== Proteome of human SUM159PT triple-negative breast cancer cells (rows 1–226 of 1360) ==

SUM159PT is a human triple-negative breast cancer cell line, lacking estrogen receptor, progesterone receptor and HER2, with a mesenchymal-like, claudin-low character. Whole-cell lysates were profiled by label-free shotgun proteomics. The material pools untreated cells with cells exposed to 100 nM marizomib for 9 hours. Marizomib is an irreversible proteasome inhibitor of marine bacterial origin that blocks several of the proteasome's catalytic activities.

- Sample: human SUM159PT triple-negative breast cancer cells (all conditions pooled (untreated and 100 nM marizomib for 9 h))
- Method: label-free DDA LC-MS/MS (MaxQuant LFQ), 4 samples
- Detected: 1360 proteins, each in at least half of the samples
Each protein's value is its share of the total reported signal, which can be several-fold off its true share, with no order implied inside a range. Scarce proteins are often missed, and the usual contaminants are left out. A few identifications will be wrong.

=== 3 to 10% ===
- ACTG1 (Actin, cytoplasmic 2)
- VIM (Vimentin)

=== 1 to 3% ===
- AHNAK (Neuroblast differentiation-associated protein AHNAK)
- ANXA2/ANXA2P2 (Annexin A2)
- ATP5F1B (ATP synthase F(1) complex subunit beta, mitochondrial)
- EEF1A1/EEF1A1P5 (Elongation factor 1-alpha 1)
- ENO1 (Alpha-enolase)
- FLNA (Filamin-A)
- GAPDH (Glyceraldehyde-3-phosphate dehydrogenase)
- H2AC6/H2AC25/H2AC4 (Histone H2A type 1-C)
- H2BC14/H2BC15/H2BC9/… (Histone H2B type 1-M)
- H4C1 (Histone H4)
- HSPA1B/HSPA1A (Heat shock 70 kDa protein 1B)
- HSPA5 (Endoplasmic reticulum chaperone BiP)
- HSPA8 (Heat shock cognate 71 kDa protein)
- HSPD1 (60 kDa heat shock protein, mitochondrial)
- MYH9 (Myosin-9)
- NPM1 (Nucleophosmin)
- TUBA1B (Tubulin alpha-1B chain)

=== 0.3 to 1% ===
- ACTA1/ACTC1/ACTG2/… (Actin, alpha skeletal muscle)
- ACTN4 (Alpha-actinin-4)
- ANXA5 (Annexin A5)
- ATP5F1A (ATP synthase F(1) complex subunit alpha, mitochondrial)
- CALR (Calreticulin)
- CALU (Calumenin)
- CANX (Calnexin)
- CFL1 (Cofilin-1)
- EEF2 (Elongation factor 2)
- FLNB (Filamin-B)
- HMOX1 (Heme oxygenase 1)
- HNRNPA1/HNRNPA1L2 (Heterogeneous nuclear ribonucleoprotein A1)
- HNRNPA2B1 (Heterogeneous nuclear ribonucleoproteins A2/B1)
- HNRNPK (Heterogeneous nuclear ribonucleoprotein K)
- HNRNPU (Heterogeneous nuclear ribonucleoprotein U)
- HSP90AB1 (Heat shock protein HSP 90-beta)
- HSP90B1 (Endoplasmin)
- HSPA9 (Stress-70 protein, mitochondrial)
- HSPE1 (10 kDa heat shock protein, mitochondrial)
- KRT7 (Keratin, type II cytoskeletal 7)
- LMNA (Prelamin-A/C)
- MDH2 (Malate dehydrogenase, mitochondrial)
- MYL12A/MYL12B (Myosin regulatory light chain 12A)
- MYL6 (Myosin light polypeptide 6)
- NCL (Nucleolin)
- P4HB (Protein disulfide-isomerase)
- PDIA3 (Protein disulfide-isomerase A3)
- PDIA6 (Protein disulfide-isomerase A6)
- PGK1 (Phosphoglycerate kinase 1)
- PKM (Pyruvate kinase PKM)
- PLEC (Plectin)
- PPIA (Peptidyl-prolyl cis-trans isomerase A)
- RPLP2 (Large ribosomal subunit protein P2)
- RPS27A/UBA52/UBB/… (Ubiquitin-ribosomal protein eS31 fusion protein)
- SERPINH1 (Serpin H1)
- SOD2 (Superoxide dismutase [Mn], mitochondrial)
- TKT (Transketolase)
- TPI1 (Triosephosphate isomerase)
- TPM4 (Tropomyosin alpha-4 chain)
- TUBB (Tubulin beta chain)
- TUBB4B (Tubulin beta-4B chain)

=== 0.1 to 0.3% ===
- ACTN1 (Alpha-actinin-1)
- AKR1B1 (Aldo-keto reductase family 1 member B1)
- AKR1C1 (Aldo-keto reductase family 1 member C1)
- ALDOA (Fructose-bisphosphate aldolase A)
- ALYREF (THO complex subunit 4)
- ANPEP (Aminopeptidase N)
- ANXA1 (Annexin A1)
- ATP5PD (ATP synthase peripheral stalk subunit d, mitochondrial)
- BANF1 (Barrier-to-autointegration factor)
- BTF3 (Transcription factor BTF3)
- C1QBP (Complement component 1 Q subcomponent-binding protein, mitochondrial)
- CALM3/CALM2/CALM1 (Calmodulin-3)
- CAVIN1 (Caveolae-associated protein 1)
- CCT2 (T-complex protein 1 subunit beta)
- CKAP4 (Cytoskeleton-associated protein 4)
- CLTC (Clathrin heavy chain 1)
- CTSD (Cathepsin D)
- DDX21 (Nucleolar RNA helicase 2)
- DDX5 (Probable ATP-dependent RNA helicase DDX5)
- EEF1B2 (Elongation factor 1-beta)
- EIF4A1 (Eukaryotic initiation factor 4A-I)
- FUS (RNA-binding protein FUS)
- GANAB (Neutral alpha-glucosidase AB)
- GSTP1 (Glutathione S-transferase P)
- H1-4 (Histone H1.4)
- HADHA (Trifunctional enzyme subunit alpha, mitochondrial)
- HDGF (Hepatoma-derived growth factor)
- HLA-A (HLA class I histocompatibility antigen, A alpha chain)
- HNRNPC (Heterogeneous nuclear ribonucleoproteins C1/C2)
- HNRNPD (Heterogeneous nuclear ribonucleoprotein D0)
- HNRNPH1 (Heterogeneous nuclear ribonucleoprotein H)
- HNRNPL (Heterogeneous nuclear ribonucleoprotein L)
- HNRNPM (Heterogeneous nuclear ribonucleoprotein M)
- HSP90AA1 (Heat shock protein HSP 90-alpha)
- HSPB1 (Heat shock protein beta-1)
- ITGB1 (Integrin beta-1)
- KRT18 (Keratin, type I cytoskeletal 18)
- KRT8 (Keratin, type II cytoskeletal 8)
- LDHA (L-lactate dehydrogenase A chain)
- LGALS1 (Galectin-1)
- LMNB1 (Lamin-B1)
- LRRC59 (Leucine-rich repeat-containing protein 59)
- MAP4 (Microtubule-associated protein 4)
- MATR3 (Matrin-3)
- MSN (Moesin)
- NAP1L1 (Nucleosome assembly protein 1-like 1)
- NONO (Non-POU domain-containing octamer-binding protein)
- PABPC1 (Polyadenylate-binding protein 1)
- PDIA4 (Protein disulfide-isomerase A4)
- PFN1 (Profilin-1)
- PGAM1 (Phosphoglycerate mutase 1)
- PHB1 (Prohibitin 1)
- PHB2 (Prohibitin-2)
- PLIN3 (Perilipin-3)
- PPIB (Peptidyl-prolyl cis-trans isomerase B)
- PRDX1 (Peroxiredoxin-1)
- PRDX5 (Peroxiredoxin-5, mitochondrial)
- PTBP1 (Polypyrimidine tract-binding protein 1)
- PTMA (Prothymosin alpha)
- RAB1B/RAB1C (Ras-related protein Rab-1B)
- RAB7A (Ras-related protein Rab-7a)
- RCN1 (Reticulocalbin-1)
- RPL12 (Large ribosomal subunit protein uL11)
- RPL13 (Large ribosomal subunit protein eL13)
- RPL18 (Large ribosomal subunit protein eL18)
- RPL23A (Large ribosomal subunit protein uL23)
- RPL24 (Large ribosomal subunit protein eL24)
- RPL4 (Large ribosomal subunit protein uL4)
- RPL6 (Large ribosomal subunit protein eL6)
- RPL7 (Large ribosomal subunit protein uL30)
- RPLP0/RPLP0P6 (Large ribosomal subunit protein uL10)
- RPN1 (Dolichyl-diphosphooligosaccharide--protein glycosyltransferase subunit 1)
- RPN2 (Dolichyl-diphosphooligosaccharide--protein glycosyltransferase subunit 2)
- RPS10/RPS10P5 (Small ribosomal subunit protein eS10)
- RPS16 (Small ribosomal subunit protein uS9)
- RPS17 (Small ribosomal subunit protein eS17)
- RPS3 (Small ribosomal subunit protein uS3)
- RPS7 (Small ribosomal subunit protein eS7)
- RPS8 (Small ribosomal subunit protein eS8)
- RPSA (Small ribosomal subunit protein uS2)
- RRBP1 (Ribosome-binding protein 1)
- RTN4 (Reticulon-4)
- S100A11 (Protein S100-A11)
- SET (Protein SET)
- SFPQ (Splicing factor, proline- and glutamine-rich)
- SHMT2 (Serine hydroxymethyltransferase, mitochondrial)
- SLC25A5 (ADP/ATP translocase 2)
- SLC3A2 (Amino acid transporter heavy chain SLC3A2)
- SOD1 (Superoxide dismutase [Cu-Zn])
- SPTAN1 (Spectrin alpha chain, non-erythrocytic 1)
- SRSF1 (Serine/arginine-rich splicing factor 1)
- SRSF3 (Serine/arginine-rich splicing factor 3)
- STIP1 (Stress-induced-phosphoprotein 1)
- SYNCRIP (Heterogeneous nuclear ribonucleoprotein Q)
- TAGLN2 (Transgelin-2)
- TFRC (Transferrin receptor protein 1)
- TPM1 (Tropomyosin alpha-1 chain)
- TUFM (Elongation factor Tu, mitochondrial)
- UBA1 (Ubiquitin-like modifier-activating enzyme 1)
- VCL (Vinculin)
- VCP (Transitional endoplasmic reticulum ATPase)
- VDAC1 (Non-selective voltage-gated ion channel VDAC1)
- XRCC6 (X-ray repair cross-complementing protein 6)
- YBX1 (Y-box-binding protein 1)

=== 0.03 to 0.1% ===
- ACAT1 (Acetyl-CoA acetyltransferase, mitochondrial)
- ANXA6 (Annexin A6)
- CBX3 (Chromobox protein homolog 3)
- CCT3 (T-complex protein 1 subunit gamma)
- CCT5 (T-complex protein 1 subunit epsilon)
- CCT6A (T-complex protein 1 subunit zeta)
- CD44 (CD44 antigen)
- COL6A3 (Collagen alpha-3(VI) chain)
- CSRP1 (Cysteine and glycine-rich protein 1)
- CYB5R3 (NADH-cytochrome b5 reductase 3)
- DDOST (Dolichyl-diphosphooligosaccharide--protein glycosyltransferase 48 kDa subunit)
- DDX3X/DDX3Y (ATP-dependent RNA helicase DDX3X)
- DHX9 (ATP-dependent RNA helicase A)
- EEF1G (Elongation factor 1-gamma)
- EIF1 (Eukaryotic translation initiation factor 1)
- EIF5A/EIF5AL1/EIF5A2 (Eukaryotic translation initiation factor 5A-1)
- ETFA (Electron transfer flavoprotein subunit alpha, mitochondrial)
- FKBP1A (Peptidyl-prolyl cis-trans isomerase FKBP1A)
- HNRNPA3 (Heterogeneous nuclear ribonucleoprotein A3)
- HNRNPAB (Heterogeneous nuclear ribonucleoprotein A/B)
- HNRNPH3 (Heterogeneous nuclear ribonucleoprotein H3)
- HSP90AB2P (Putative heat shock protein HSP 90-beta 2)
- HYOU1 (Hypoxia up-regulated protein 1)
- ILF3 (Interleukin enhancer-binding factor 3)
- IQGAP1 (Ras GTPase-activating-like protein IQGAP1)
- KHSRP (Far upstream element-binding protein 2)
- LCP1 (Plastin-2)
- LMNB2 (Lamin-B2)
- LRPPRC (Leucine-rich PPR motif-containing protein, mitochondrial)
- MAP1B (Microtubule-associated protein 1B)
- MIF (Macrophage migration inhibitory factor)
- NUMA1 (Nuclear mitotic apparatus protein 1)
- OAT (Ornithine aminotransferase, mitochondrial)
- PCBP1 (Poly(rC)-binding protein 1)
- PEBP1 (Phosphatidylethanolamine-binding protein 1)
- PRDX6 (Peroxiredoxin-6)
- PRKCSH (Glucosidase 2 subunit beta)
- RBMX/RBMXL1 (RNA-binding motif protein, X chromosome)
- RPL23 (Large ribosomal subunit protein uL14)
- RPL3 (Large ribosomal subunit protein uL3)
- RPL7A (Large ribosomal subunit protein eL8)
- RPL9 (Large ribosomal subunit protein uL6)
- RPS13 (Small ribosomal subunit protein uS15)
- RPS18 (Small ribosomal subunit protein uS13)
- RPS2 (Small ribosomal subunit protein uS5)
- RPS28 (Small ribosomal subunit protein eS28)
- RPS3A (Small ribosomal subunit protein eS1)
- S100A10 (Protein S100-A10)
- SERBP1 (SERPINE1 mRNA-binding protein 1)
- SND1 (Staphylococcal nuclease domain-containing protein 1)
- SPTBN1 (Spectrin beta chain, non-erythrocytic 1)
- SQSTM1 (Sequestosome-1)
- SRSF7 (Serine/arginine-rich splicing factor 7)
- TLN1 (Talin-1)
- TMPO (Lamina-associated polypeptide 2, isoform alpha)
- TPM3 (Tropomyosin alpha-3 chain)
- TPR (Nucleoprotein TPR)
- TRIM28 (Transcription intermediary factor 1-beta)
- TXN (Thioredoxin)
- YBX3 (Y-box-binding protein 3)
- YWHAE (14-3-3 protein epsilon)
- YWHAZ (14-3-3 protein zeta/delta)

Vimentin is the most abundant protein, ahead of cytoplasmic actin and non-muscle myosin-9, which fits the mesenchymal phenotype of this line. Chaperones, including the inducible heat shock 70 kDa protein, glycolytic enzymes and mitochondrial ATP synthase subunits also rank highly. Because part of the material was treated with a proteasome inhibitor, stress-responsive chaperones may sit higher than in untreated cells.